SAOUHSC_01477 – Zinc metallopeptidase, Staphylococcus aureus [Q2G257]

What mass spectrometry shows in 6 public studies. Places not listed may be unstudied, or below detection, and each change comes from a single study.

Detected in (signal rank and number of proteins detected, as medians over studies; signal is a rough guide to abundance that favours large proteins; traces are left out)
* cultured cells  rank 570 of 1500 (5 studies, 410 to 810)

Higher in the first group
* Staphylococcus aureus NCTC 8325 cultures in exponential growth phase | 3.13 µM I16 vs DMSO, exponential phase | 1.6× (n=3)

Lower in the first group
* ciprofloxacin-sensitive Staphylococcus aureus (strain NCTC 8325 background) | A549 cell infection environment vs TSB medium | 2× (n=3)
* Staphylococcus aureus USA300 JE2 strains grown in Mueller-Hinton broth | monensin-resistant mutant 2 vs susceptible parent strain | 1.6× (n=2)
* Staphylococcus aureus USA300 JE2 strains grown in Mueller-Hinton broth | monensin-resistant mutant 3 vs susceptible parent strain | 1.5× (n=2)
* Staphylococcus aureus USA300 JE2 strains grown in Mueller-Hinton broth | monensin-resistant mutant 4 vs susceptible parent strain | 1.6× (n=2)